# Pseudomonas aeruginosa PA14_29000 (Putative protease)

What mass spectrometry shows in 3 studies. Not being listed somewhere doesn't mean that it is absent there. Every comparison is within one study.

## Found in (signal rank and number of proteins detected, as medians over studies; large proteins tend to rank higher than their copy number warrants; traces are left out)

• cultured cells [#1600 of 3600 (2 studies, 1400 to 1800)]

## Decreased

• 10 µM calprotectin vs untreated [Pseudomonas aeruginosa PA14 cells grown in metal-replete chemically defined medium]: 3x (n=5)
• nutrient-replete growth vs 48 h nitrogen starvation [Pseudomonas aeruginosa UCBPP-PA14 cells in MOPS minimal medium]: 11x (n=4)